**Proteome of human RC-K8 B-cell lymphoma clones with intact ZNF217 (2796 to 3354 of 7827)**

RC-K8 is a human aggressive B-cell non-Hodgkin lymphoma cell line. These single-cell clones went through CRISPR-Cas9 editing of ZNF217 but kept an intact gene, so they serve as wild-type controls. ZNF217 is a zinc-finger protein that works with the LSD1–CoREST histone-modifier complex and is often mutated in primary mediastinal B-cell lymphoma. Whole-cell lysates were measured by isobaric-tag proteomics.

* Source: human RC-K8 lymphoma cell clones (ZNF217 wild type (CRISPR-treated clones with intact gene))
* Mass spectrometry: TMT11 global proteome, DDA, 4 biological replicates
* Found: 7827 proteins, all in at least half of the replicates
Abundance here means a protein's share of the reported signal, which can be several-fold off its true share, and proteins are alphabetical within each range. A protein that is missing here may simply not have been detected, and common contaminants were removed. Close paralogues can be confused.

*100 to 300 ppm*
* ABCB1
* ACBD5
* ACTR10
* AGO2
* AGTPBP1
* ARAP2
* ATP5PB
* ATP6V1D
* CALCOCO1
* CCDC91
* CCNB2
* CHCHD1
* CHTOP
* CYP51A1
* CYTH1
* DCP1A
* DCTPP1
* DHX33
* EIF2B5
* EIF3K
* ELP3
* ENO2
* ENTPD1
* EPHB1
* ERGIC3
* ESS2
* EXOC6
* EXOSC3
* FOXK1
* FRG1
* GABARAPL2
* GGA1
* GLRX
* GPX1
* GTPBP1
* GUK1
* GYG1
* IL16
* IMP3
* IPO7
* ISOC1
* KCNAB2
* KDM4B
* KHDC4
* KIAA1143
* KIF18B
* LBR
* LENG8
* LGALS3
* LYPLA1
* MAGED2
* MCTS1/MCTS2
* MRRF
* OXSM
* PARG
* PHACTR4
* POLR1C
* POLR1G
* POLRMT
* PPP4R1
* PURA
* RCOR3
* RLF
* RMI1
* SAR1B
* SARM1
* SLAIN2
* SLC12A2
* SRPK1
* SSR4
* SYF2
* TBC1D10B
* TFG
* TIGAR
* TOX4
* TRIAP1
* TUT7
* WARS2
* WBP2
* XPOT
* ZMPSTE24
* ZNF106

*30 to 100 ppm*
* AACS
* AAK1
* ABL1
* ABL2
* ACAD8
* ACAP1
* ACBD6
* ACOX1
* ACOX3
* ACSF2
* ADAM17
* ADI1
* ADPGK
* ADPRH
* ADRM1
* AGFG1
* AK3
* AKR7A2
* ALKBH4
* ANAPC2
* ANAPC5
* ANKRD13A
* AP4E1
* AP5Z1
* APLP2
* ARFIP1
* ARID4A
* ARPC1B
* ARPC5L
* ATAD1
* ATG4B
* ATG5
* ATL2
* ATP11C
* ATP2C1
* ATP6V0D1
* ATP6V1C1
* ATRIP
* AURKB
* BABAM1
* BABAM2
* BACC1
* BAG3
* BAZ2B
* BCAS3
* BCL2L1
* BET1L
* BID
* BNIP1
* BRAP
* BRAT1
* BRCC3
* BROX
* C11orf98
* C1orf198
* C2CD5
* CAB39
* CALR
* CAMK2G
* CAMSAP3
* CAPG
* CASP2
* CASP3
* CASP7
* CCDC51
* CCDC59
* CCDC90B
* CCNH
* CD47
* CD55
* CD79A
* CD81
* CD83
* CDK6
* CDK8
* CDYL
* CEP152
* CEP192
* CEP57
* CETN3
* CFAP298
* CGGBP1
* CHD7
* CHML
* CHTF18
* CIAO1
* CIB1
* CIR1
* CLEC16A
* CLPP
* CMC2
* CMSS1
* CNOT7
* CNPY3
* COA4
* COASY
* COLGALT1
* COMTD1
* COPS7A
* CRELD1
* CRYBG1
* CRYZ
* CRYZL1
* CTH
* CTNNA1
* CZIB
* D2HGDH
* DAP
* DAZAP1
* DCAF7
* DCK
* DDB2
* DDX11
* DDX41
* DGKZ
* DHCR24
* DHODH
* DHRS7
* DNAAF5
* DNAJB2
* DNAJB4
* DNAJC21
* DPH5
* DPM1
* DTL
* DVL2
* DYNLL2
* ECSIT
* EDRF1
* EFR3A
* EHHADH
* EIF4A2
* EIF4E2
* ELP4
* ELP5
* EML3
* ENDOG
* ENY2
* ERCC3
* ERCC4
* ERH
* EXOSC2
* EXOSC8
* EXOSC9
* FAH
* FAM120B
* FASTKD5
* FAU
* FBXO30
* FCHO1
* FOXRED1
* GALK2
* GATD3
* GCDH
* GDAP1
* GET3
* GGA3
* GID8
* GIT2
* GNAI2
* GNS
* GON4L
* GOPC
* GOSR1
* GRN
* GSE1
* GSPT2
* GTF2H1
* GTF2H2C/GTF2H2
* H1-10
* H6PD
* HACL1
* HAGH
* HAUS3
* HAX1
* HDAC7
* HEATR6
* HINT2
* HIRIP3
* HLA-DMB
* HMGCL
* HPS5
* HSPA13
* HSPBP1
* HTATIP2
* ICE1
* IDH3G
* IKBIP
* IKBKB
* IMP4
* ING3
* INTS4
* IPO8
* IRAG2
* IRF2BPL
* ISG15
* IST1
* ITPRID2
* IVD
* KATNA1
* KGD4
* KLC2
* LACTB
* LACTB2
* LAMTOR3
* LIG4
* LIMD1
* LRCH4
* LRRC57
* LRWD1
* LUC7L
* MAGEB2
* MAIP1
* MAN1A1
* MAN1A2
* MAP2K1
* MAP2K7
* MAP3K7
* MAP4K2
* MAP4K4
* MAP9
* MBD4
* MED13
* MED25
* MED4
* MFN1
* MFN2
* MGME1
* MICALL1
* MINPP1
* MKLN1
* MKNK1
* MKRN2
* MMAA
* MMS19
* MOCS3
* MON2
* MORC2
* MORF4L2
* MOSPD2
* MPG
* MPHOSPH6
* MPHOSPH8
* MRPL11
* MRPL13
* MRPL2
* MRPL28
* MRPL39
* MRPL49
* MRPL9
* MRPS10
* MRPS23
* MRPS30
* MSI2
* MTCH2
* MTMR3
* MTX2
* MYBL2
* NACA
* NACC1
* NAV2
* NAXD
* NBAS
* NBEA
* NCKAP1L
* NDUFA13
* NDUFA2
* NDUFA6
* NDUFAF1
* NDUFS4
* NDUFS8
* NEDD4L
* NELFE
* NENF
* NGDN
* NHP2
* NIPSNAP2
* NMNAT1
* NOC4L
* NOL7
* NPEPL1
* NSMCE2
* NSUN3
* NTMT1
* NUP58
* OFD1
* ORC1
* OTUD4
* PAXBP1
* PAXIP1
* PBDC1
* PBK
* PCYT2
* PDXK
* PEX14
* PEX3
* PFDN1
* PHKA2
* PHRF1
* PI4KB
* PIH1D1
* PIK3C2A
* PIK3CD
* PLCL2
* PLEKHG1
* PLGRKT
* PLXNA1
* PMVK
* POLA2
* POLH
* POLK
* POLR1E
* POLR2D
* POLR3E
* POMGNT1
* POMP
* POU2F1
* PPHLN1
* PPP1CA
* PPP1R12C
* PPP1R9A
* PPP2CA
* PPP2R5E
* PPP4R3B
* PPP6C
* PPT1
* PREB
* PREPL
* PRKAB1
* PRKD2
* PRPF38B
* PRPSAP1
* PRR14L
* PSMB4
* PTRHD1
* QRSL1
* RAB11FIP1
* RAB18
* RAB2B
* RAB6A
* RAB9A
* RALGAPB
* RANBP9
* RASSF2
* RASSF5
* RBM45
* RDH13
* RDH14
* REEP5
* RELA
* RETSAT
* RGS10
* RIMOC1
* RIPK1
* RNASEH2C
* RPA2
* RPE
* RPL18A
* RPL29
* RPL35
* RPL37
* RPRD1A
* RTN4
* RUFY3
* SAAL1
* SASS6
* SCAPER
* SCCPDH
* SECISBP2
* SEH1L
* SEPHS1
* SEPSECS
* SF3B6
* SIK3
* SKA1
* SLC1A4
* SLC38A10
* SMAD4
* SMG7
* SMG8
* SPC24
* SPDL1
* SPG21
* SPINDOC
* SPR
* SQOR
* SQSTM1
* SRFBP1
* SRGN
* SRSF6
* SSNA1
* STAT5B
* STAT6
* STIM1
* STK3
* STK33
* STK38L
* STRN3
* STT3A
* STX5
* SUDS3
* SUPT4H1
* SZT2
* TADA3
* TAF2
* TAF5
* TAP2
* TBC1D10A
* TBC1D4
* TCF3
* TDP1
* TEX10
* TFB2M
* TFEB
* TGOLN2
* TIMM10
* TIMM50
* TIMMDC1
* TM9SF2
* TMEM43
* TOE1
* TOLLIP
* TOM1
* TONSL
* TOR1A
* TPMT
* TRABD
* TRAPPC9
* TRIM22
* TRIM29
* TRMT11
* TRMT112
* TSEN54
* TSN
* TTC5
* TTF1
* TTI2
* TTK
* TTPAL
* TUBB2A
* TWF2
* TXNDC12
* TYK2
* TYW1/TYW1B
* UBA5
* UBE2C
* UBL4A
* UBQLN4
* UBXN6
* UHRF2
* UNK
* UPF3B
* VPS13A
* VPS25
* VPS33A
* VPS36
* VPS51
* VPS53
* VTA1
* WAC
* WDR48
* WRNIP1
* WWP2
* XRCC4
* YEATS2
* YTHDF3
* ZBED1
* ZBTB10
* ZBTB11
* ZBTB21
* ZC2HC1A
* ZC3HC1
* ZFAND1
* ZGPAT
* ZMAT2
* ZNF451
* ZNF770